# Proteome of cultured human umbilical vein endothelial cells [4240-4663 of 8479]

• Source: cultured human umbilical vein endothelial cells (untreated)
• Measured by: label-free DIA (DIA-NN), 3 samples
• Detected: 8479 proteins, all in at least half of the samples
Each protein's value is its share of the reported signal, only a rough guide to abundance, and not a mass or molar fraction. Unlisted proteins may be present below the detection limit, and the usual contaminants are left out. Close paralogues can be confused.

USE1: 17 ppm; FBXL18: 17 ppm; POM121C/POM121: 17 ppm; SLC38A10: 17 ppm; RDH13: 17 ppm; SMARCA1: 17 ppm; LIG1: 17 ppm; AGPAT3: 17 ppm; SMARCA2: 17 ppm; CWC27: 17 ppm; GTF3C3: 17 ppm; CAPN15: 17 ppm; FYN: 17 ppm; PAK1IP1: 17 ppm; TOR2A: 17 ppm; EMP3: 17 ppm; KLHL4: 17 ppm.
PEX19: 17 ppm; ELP2: 17 ppm; EP400: 17 ppm; DDHD2: 17 ppm; PPP1R11: 17 ppm; KIF1C: 17 ppm; EXTL2: 17 ppm; KDR: 17 ppm; SLC12A4: 17 ppm; GGA1: 17 ppm; POLD1: 17 ppm; NOMO2: 17 ppm; ZMYM4: 17 ppm; NOP9: 17 ppm; ABCC4: 17 ppm; ADGRG6: 17 ppm; PPP1R2: 17 ppm.
FITM2: 17 ppm; FBXO22: 17 ppm; FAM43A: 17 ppm; TBRG4: 17 ppm; PLEKHG1: 17 ppm; PLIN2: 17 ppm; LSM14B: 17 ppm; Mgu: 17 ppm; MKI67: 17 ppm; UBE2B: 17 ppm; TRIM3: 17 ppm; SEC23B: 17 ppm; METTL13: 17 ppm; UBQLN2: 17 ppm; TNFAIP3: 17 ppm; CARMIL1: 17 ppm; AARS2: 17 ppm.
MAN1A1: 17 ppm; C15orf40: 17 ppm; SYVN1: 17 ppm; PTPN9: 17 ppm; SRGN: 17 ppm; ZFYVE19: 17 ppm; GEMIN4: 17 ppm; CMTR1: 17 ppm; STC1: 17 ppm; SELENOK: 17 ppm; RMC1: 17 ppm; CSRP2: 17 ppm; CARD8: 17 ppm; ELK3: 17 ppm; POLR2J: 17 ppm; SMAD2: 17 ppm; MZT2B/MZT2A: 17 ppm.
TSPAN6: 17 ppm; ERG28: 17 ppm; ARFGEF2: 17 ppm; ARHGEF18: 17 ppm; ANAPC5: 17 ppm; SOAT1: 17 ppm; KDM2A: 17 ppm; SLC35A4: 17 ppm; GGPS1: 17 ppm; USP19: 17 ppm; PEX5: 17 ppm; MTM1: 17 ppm; IMPACT: 17 ppm; MMAB: 17 ppm; RIN2: 17 ppm; SCAF1: 17 ppm; MLKL: 17 ppm.
ATRX: 17 ppm; RAB4B: 17 ppm; PPP1R21: 17 ppm; HAX1: 17 ppm; SMIM20: 17 ppm; NMT2: 17 ppm; TECPR1: 17 ppm; EXOG: 17 ppm; SS18: 17 ppm; GRK5: 17 ppm; ATG13: 17 ppm; SLC11A2: 17 ppm; RPP14: 17 ppm; MMTAG2: 17 ppm; RNF214: 17 ppm; ASF1A: 17 ppm; TFDP1: 17 ppm.
CLCN7: 17 ppm; PPAT: 17 ppm; NAGPA: 17 ppm; QPCTL: 17 ppm; ARMC6: 16 ppm; ELOVL1: 16 ppm; COG5: 16 ppm; RAP2C: 16 ppm; MICU1: 16 ppm; ATP2C1: 16 ppm; SNUPN: 16 ppm; GSKIP: 16 ppm; MEA1: 16 ppm; DIPK2A: 16 ppm; ASCC1: 16 ppm; MARK2: 16 ppm; LIX1L: 16 ppm.
CHCHD1: 16 ppm; IGF1R: 16 ppm; PRCC: 16 ppm; ROBO1: 16 ppm; NT5DC1: 16 ppm; SPRYD7: 16 ppm; SPHK1: 16 ppm; BRI3: 16 ppm; GDPD5: 16 ppm; OS9: 16 ppm; YTHDC2: 16 ppm; MYO18A: 16 ppm; MRPL51: 16 ppm; VHL: 16 ppm; BCS1L: 16 ppm; C8orf33: 16 ppm; MAN2A2: 16 ppm.
RBM33: 16 ppm; MTA3: 16 ppm; CASP1: 16 ppm; CHCHD4: 16 ppm; ATRN: 16 ppm; RWDD4: 16 ppm; PTX3: 16 ppm; LTBP3: 16 ppm; RAB27B/RAB27A: 16 ppm; RAB22A: 16 ppm; CEMIP2: 16 ppm; CLPB: 16 ppm; ANKRD50: 16 ppm; GTF2E1: 16 ppm; GHDC: 16 ppm; ATE1: 16 ppm; SLC25A29: 16 ppm.
ARHGEF28: 16 ppm; DYRK1A: 16 ppm; CRIM1: 16 ppm; POLR3C: 16 ppm; DHX57: 16 ppm; UBA7: 16 ppm; ATP11C: 16 ppm; ABT1: 16 ppm; NF2: 16 ppm; PIK3C2B: 16 ppm; EEF2K: 16 ppm; SLC9A1: 16 ppm; DNAJC17: 16 ppm; CAMSAP2: 16 ppm; ADGRA2: 16 ppm; UTP3: 16 ppm; PPIL2: 16 ppm.
LYSMD2: 16 ppm; EIF2AK4: 16 ppm; SYS1: 16 ppm; GALT: 16 ppm; SUGP2: 16 ppm; HSF1: 16 ppm; TSPAN3: 16 ppm; UEVLD: 16 ppm; FLT4: 16 ppm; ITGA10: 16 ppm; COMMD6: 16 ppm; ADGRL2: 16 ppm; SYTL4: 16 ppm; ZMAT2: 16 ppm; STK26: 16 ppm; CIAO2A: 16 ppm; PTRH1: 16 ppm.
RETREG2: 16 ppm; NMRK1: 16 ppm; SRBD1: 16 ppm; MECR: 16 ppm; TLE3: 16 ppm; MINK1: 16 ppm; NDUFAF7: 16 ppm; MORF4L1: 16 ppm; HMBS: 16 ppm; WTAP: 16 ppm; ULK3: 16 ppm; PHKB: 16 ppm; MEGF6: 16 ppm; SNX29: 16 ppm; ALG8: 16 ppm; PTPRK: 16 ppm; CYP20A1: 16 ppm.
COBLL1: 16 ppm; RCOR3: 16 ppm; CWC15: 16 ppm; DHX40: 16 ppm; MRTFB: 16 ppm; WDR11: 16 ppm; TRPV2: 16 ppm; MRPL20: 16 ppm; ATF7IP: 16 ppm; ARMCX2: 16 ppm; UBAC2: 16 ppm; WDR74: 16 ppm; USP4: 16 ppm; WIPI2: 16 ppm; ANAPC1: 16 ppm; MED29: 16 ppm; FMC1: 16 ppm.
FCHO2: 16 ppm; ACBD6: 16 ppm; ITPRIP: 16 ppm; AGAP3: 16 ppm; FADS1: 16 ppm; MED24: 16 ppm; MED1: 16 ppm; CYP27A1: 16 ppm; VIRMA: 16 ppm; RELL1: 16 ppm; GTF2E2: 16 ppm; IQGAP2: 16 ppm; TUBGCP3: 16 ppm; PPP4R3A: 16 ppm; TPST2: 16 ppm; SCOC: 16 ppm; ANKHD1: 16 ppm.
MBLAC2: 16 ppm; OTULIN: 16 ppm; COX20: 16 ppm; MSTO1: 16 ppm; SPOUT1: 16 ppm; CWC22: 16 ppm; EDEM3: 15 ppm; GGNBP2: 15 ppm; VCAM1: 15 ppm; COIL: 15 ppm; PRKCA: 15 ppm; GTPBP10: 15 ppm; DHRS7B: 15 ppm; GTF3C2: 15 ppm; DDX41: 15 ppm; FOXP1: 15 ppm; HYCC1: 15 ppm.
MIPEP: 15 ppm; HSPB8: 15 ppm; GOLGA5: 15 ppm; CFI: 15 ppm; CDC34: 15 ppm; HGSNAT: 15 ppm; APAF1: 15 ppm; PBK: 15 ppm; SRCAP: 15 ppm; LDAF1: 15 ppm; NGLY1: 15 ppm; TRIM4: 15 ppm; DHX29: 15 ppm; POMP: 15 ppm; MOCS3: 15 ppm; ELMOD2: 15 ppm; SUMO2: 15 ppm.
LAMTOR4: 15 ppm; PIP5K1C: 15 ppm; CORO1A: 15 ppm; MLIP: 15 ppm; SEPHS2: 15 ppm; OCRL: 15 ppm; MCAT: 15 ppm; CCDC71L: 15 ppm; BACE2: 15 ppm; UGGT2: 15 ppm; SAMD1: 15 ppm; ALG6: 15 ppm; RBM15B: 15 ppm; AKR1B10: 15 ppm; CTDSPL2: 15 ppm; DNAJC5: 15 ppm; TUBB8: 15 ppm.
STK39: 15 ppm; DCBLD1: 15 ppm; CHD1: 15 ppm; RMND1: 15 ppm; TBC1D17: 15 ppm; MTSS1: 15 ppm; MRPL2: 15 ppm; C6orf120: 15 ppm; MLLT1: 15 ppm; METAP2: 15 ppm; C14orf119: 15 ppm; C19orf47: 15 ppm; MED25: 15 ppm; PLSCR4: 15 ppm; TRMT1: 15 ppm; AMN1: 15 ppm; IRAK4: 15 ppm.
TMTC3: 15 ppm; TP53BP2: 15 ppm; FAM124B: 15 ppm; PLD2: 15 ppm; MED17: 15 ppm; ALG11: 15 ppm; ERCC3: 15 ppm; GNG5: 15 ppm; ALKBH5: 15 ppm; AGFG2: 15 ppm; RGS19: 15 ppm; SLC38A7: 15 ppm; HAUS4: 15 ppm; CCDC92: 15 ppm; FARS2: 15 ppm; GCFC2: 15 ppm; PHYKPL: 15 ppm.
USP12/USP46: 15 ppm; C17orf75: 15 ppm; QRSL1: 15 ppm; VMA12: 15 ppm; SLC66A3: 15 ppm; RASSF2: 15 ppm; MRPL35: 15 ppm; SEC11C: 15 ppm; AIF1L: 15 ppm; TRAPPC11: 15 ppm; BMP2K: 15 ppm; MTMR10: 15 ppm; MTARC2: 15 ppm; AK6: 15 ppm; RAI1: 15 ppm; RPP21: 15 ppm; PPCDC: 15 ppm.
PPP6R1: 15 ppm; SLC4A2: 15 ppm; LRRC20: 15 ppm; TNFSF4: 15 ppm; EIPR1: 15 ppm; CYBRD1: 15 ppm; GLMN: 15 ppm; RBM7: 15 ppm; APOBEC3C: 15 ppm; BAIAP2: 15 ppm; CAMK2B/CAMK2G: 15 ppm; TRMT2A: 15 ppm; SCD: 15 ppm; CCDC90B: 15 ppm; MAFF: 15 ppm; MTHFR: 15 ppm; NARS2: 15 ppm.
GBA2: 15 ppm; COG8: 15 ppm; SEPTIN5: 15 ppm; NAA40: 15 ppm; UFSP2: 15 ppm; NEU1: 15 ppm; PIGG: 15 ppm; DBR1: 15 ppm; DDX20: 15 ppm; LEO1: 15 ppm; KSR1: 15 ppm; MPHOSPH6: 15 ppm; TTC21B: 15 ppm; AAGAB: 15 ppm; NT5C: 15 ppm; COG3: 14 ppm; SYNRG: 14 ppm.
UBR7: 14 ppm; PHF23: 14 ppm; SLC7A1: 14 ppm; RBBP6: 14 ppm; SLC39A10: 14 ppm; LIMK2: 14 ppm; MED10: 14 ppm; CNOT6L: 14 ppm; VPS37C: 14 ppm; RAB3B: 14 ppm; FNBP4: 14 ppm; CLEC16A: 14 ppm; PATL1: 14 ppm; FOXRED1: 14 ppm; ARRDC1: 14 ppm; MMP15: 14 ppm; AKAP17A: 14 ppm.
SMAD3: 14 ppm; TSPYL5: 14 ppm; RUSF1: 14 ppm; NFATC1: 14 ppm; ALKBH4: 14 ppm; CLP1: 14 ppm; MGLL: 14 ppm; INTS8: 14 ppm; NMI: 14 ppm; HMGN5: 14 ppm; ELOVL5: 14 ppm; HTRA3: 14 ppm; TTC9C: 14 ppm; MRPL48: 14 ppm; GTF2H3: 14 ppm; FAM234A: 14 ppm; TTC27: 14 ppm.
BCAS3: 14 ppm; RGS3: 14 ppm; GTF2H2/GTF2H2C: 14 ppm; SCO2: 14 ppm; BTAF1: 14 ppm; METTL16: 14 ppm; AACS: 14 ppm; NDUFC1: 14 ppm; SFT2D3: 14 ppm; COQ9: 14 ppm; OAS3: 14 ppm; ZNF687: 14 ppm; RRM2: 14 ppm; TERF2IP: 14 ppm; SGTB: 14 ppm; SMIM12: 14 ppm.